**NDUFV3 – Uncharacterized protein, Sus scrofa [A0A287AWH6]**

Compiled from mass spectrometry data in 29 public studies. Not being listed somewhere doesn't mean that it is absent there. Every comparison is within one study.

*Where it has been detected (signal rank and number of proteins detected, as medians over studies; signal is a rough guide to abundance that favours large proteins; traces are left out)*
• skeletal muscle  rank 110 of 780 (1 study)
• anterior pituitary cells  rank 320 of 6400 (1 study)
• right atrium  rank 320 of 5200 (1 study)
• left atrium  rank 330 of 5200 (1 study)
• granulosa cells  rank 320 of 4300 (1 study)
• right ventricle  rank 370 of 5000 (1 study)
• heart left ventricle  rank 270 of 2400 (2 studies, 210 to 320)
• endometrium  rank 430 of 5100 (1 study)
• left ventricle  rank 470 of 5000 (1 study)
• skeletal muscle  rank 450 of 3000 (1 study)
• caudate nucleus  rank 730 of 5100 (1 study)
• cecum  rank 630 of 3500 (1 study)
• pancreas  rank 950 of 6500 (2 studies, 900 to 1000)
• fermented sausage (Sus scrofa with Lactococcus lactis)  rank 520 of 1900 (1 study)
• heart  rank 580 of 2400 (1 study)
• distal colon  rank 730 of 3200 (1 study)
• pancreatic ductal organoids  rank 1300 of 8300 (1 study)
• kidney  rank 850 of 3300 (1 study)
• oocytes  rank 640 of 1700 (1 study)
• cerebral cortex  rank 1100 of 4600 (1 study)
• liver  rank 990 of 3700 (2 studies, 760 to 1200)
• proximal colon  rank 960 of 3500 (1 study)
• airway leukocytes  rank 840 of 2400 (1 study)
• peripheral blood mononuclear cells  rank 910 of 2800 (1 study)
• duodenum  rank 1100 of 3500 (1 study)
• sperm  rank 780 of 1700 (1 study)
• jejunum  rank 1200 of 3500 (1 study)
• sperm  rank 850 of 1800 (1 study)
• lung  rank 1400 of 4600 (1 study)
• stomach pylorus  rank 1300 of 3000 (1 study)
• lung  rank 1500 of 4200 (2 studies, 680 to 2300)
• IPEC-J2 cells (Sus scrofa with Salmonella enterica)  rank 1100 of 2100 (1 study)
• stomach fundus  rank 1300 of 2400 (1 study)
• lung lower lobe  rank 1600 of 3200 (1 study)
• lung upper lobe  rank 1600 of 2900 (1 study)
• ileum  rank 1900 of 3300 (1 study)
• pituitary gland  rank 2800 of 6400 (1 study)

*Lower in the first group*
• 360 days vs 60 days of age — backfat of Ningxiang barrow pigs — 1.4-fold (n=3)